# Proteins co-immunoprecipitated with Myc-tagged truncated Ecd del34 versus mock in Drosophila melanogaster S2 cells

Ecdysoneless (Ecd) is a conserved protein that in flies supports assembly of the U5 spliceosomal snRNP by chaperoning Prp8. Ecd del34 is a truncated form with an altered C-terminus that cannot replace the wild-type protein in flies. The Myc-tagged mutant was expressed in S2 cells, pulled down with an anti-Myc antibody, and its partners were compared by label-free mass spectrometry with pull-downs from cells not expressing a tagged bait.

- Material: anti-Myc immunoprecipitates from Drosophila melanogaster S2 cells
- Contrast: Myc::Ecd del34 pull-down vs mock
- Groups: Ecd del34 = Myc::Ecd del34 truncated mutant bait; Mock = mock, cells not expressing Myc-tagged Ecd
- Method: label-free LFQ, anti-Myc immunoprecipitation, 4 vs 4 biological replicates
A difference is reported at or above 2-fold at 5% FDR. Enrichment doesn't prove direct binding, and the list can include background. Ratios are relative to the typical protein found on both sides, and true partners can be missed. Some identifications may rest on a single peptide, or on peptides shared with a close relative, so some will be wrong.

Of 227 proteins compared, 61 were enriched.

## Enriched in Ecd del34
Symbol	Protein	Fold change	Replicates agreeing
pont	RuvB-like helicase 1	130-fold	4/4
Pih1D1	PIH1 domain-containing protein 1	97-fold	4/4
spag	RNA polymerase II-associated protein 3	63-fold	4/4
Dmel\CG4849	116 kDa U5 small nuclear ribonucleoprotein component	52-fold	4/4
uri	Unconventional prefoldin RPB5 interactor-like protein	49-fold	4/4
rept	RuvB-like helicase 2	39-fold	4/4
ecd	Protein ecdysoneless	15-fold	4/4
ck	Myosin-VIIa	14-fold	4/4
Pgam5	Serine/threonine-protein phosphatase Pgam5, mitochondrial	11-fold	4/4
jar	Myosin heavy chain 95F	8.8-fold	4/4
Cyp1	Peptidyl-prolyl cis-trans isomerase	6.3-fold	4/4
Myo31DF	Unconventional myosin ID	5.6-fold	4/4
eEF2	Eukaryotic translation elongation factor 2	5.3-fold	4/4
Arp2	Actin-related protein 2	4.7-fold	4/4
tsr	Cofilin/actin-depolymerizing factor homolog	4.6-fold	4/4
regucalcin	Regucalcin	4.4-fold	4/4
Hsp83	Heat shock protein 83	4.4-fold	4/4
Arpc2	Actin-related protein 2/3 complex subunit 2	4.3-fold	4/4
kst	Karst, isoform G	4.3-fold	4/4
Dmel\CG17272	Myosin-2 essential light chain	4.3-fold	4/4
Arpc3A	Actin-related protein 2/3 complex subunit 3	4.2-fold	4/4
sli	Protein slit	4.1-fold	4/4
alpha-Spec	Spectrin alpha chain	4-fold	4/4
cpa	F-actin-capping protein subunit alpha	4-fold	4/4
didum	Dilute class unconventional myosin, isoform A	4-fold	4/4
Arpc4	Actin-related protein 2/3 complex subunit 4	4-fold	4/4
Dmel\CG8578	LD07988p	3.9-fold	4/4
Arp3	Actin-related protein 3	3.8-fold	4/4
14-3-3epsilon	14-3-3 protein epsilon	3.6-fold	4/4
14-3-3zeta	14-3-3 protein zeta	3.6-fold	4/4
cpb	F-actin-capping protein subunit beta	3.3-fold	4/4
Tm1	Tropomyosin 1, isoform Q	3.3-fold	4/4
RpL36A	IP17351p	3.2-fold	4/4
Act42A	Actin-42A	3.2-fold	4/4
Arpc5	Actin-related protein 2/3 complex subunit 5	3.1-fold	4/4
ball	Nucleosomal histone kinase 1	3-fold	4/4
Dmel\CG3548	Regulatory protein zeste	2.8-fold	4/4
Hsc70-3	Endoplasmic reticulum chaperone BiP	2.8-fold	4/4
Arpc1	Actin-related protein 2/3 complex subunit	2.7-fold	4/4
chic	Profilin	2.6-fold	4/4
zip	Zipper, isoform D	2.5-fold	4/4
Gel	Gelsolin	2.4-fold	4/4
mtSSB	Single-stranded DNA-binding protein, mitochondrial	2.4-fold	4/4
Mlc-c	Myosin-2 essential light chain	2.3-fold	4/4
RpS9	Small ribosomal subunit protein uS4	2.3-fold	4/4
RpL24	Large ribosomal subunit protein eL24	2.3-fold	4/4
eIF4A	Eukaryotic initiation factor 4A	2.3-fold	4/4
RpS11	Small ribosomal subunit protein uS17	2.2-fold	4/4
Act5C	Actin-5C	2.2-fold	4/4
RpL22	Large ribosomal subunit protein eL22	2.1-fold	4/4
Hsc70-4	Heat shock 70 kDa protein cognate 4	2.1-fold	4/4
RpS19a	Small ribosomal subunit protein eS19A	2-fold	4/4

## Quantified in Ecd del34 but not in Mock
Gene	Protein	Replicates detected
Wdr92	IP21091p	4/4
Pfdn2	Probable prefoldin subunit 2	4/4
Pdrg1	IP05962p	4/4
Uxt	GEO12025p1	4/4
Polr2A	DNA-directed RNA polymerase II subunit RPB1	4/4
Polr2E	DNA-directed RNA polymerases I, II, and III subunit RPABC1	4/4
Dmel\CG3436	U5 small nuclear ribonucleoprotein 40 kDa protein	4/4
Polr2B	DNA-directed RNA polymerase II subunit RPB2	4/4
holn1	CD2 antigen cytoplasmic tail-binding protein 2 homolog	4/4

The truncated protein still brings down the R2TP co-chaperone (Pontin, Reptin, Pih1D1, spag), URI with prefoldin-like subunits, RNA polymerase II subunits and the U5 snRNP 116 kDa and 40 kDa components. Many actin-cytoskeleton proteins (Arp2/3 subunits, cofilin, spectrin, capping protein) and myosins are also modestly enriched. These are common nonspecific binders in bead pull-downs.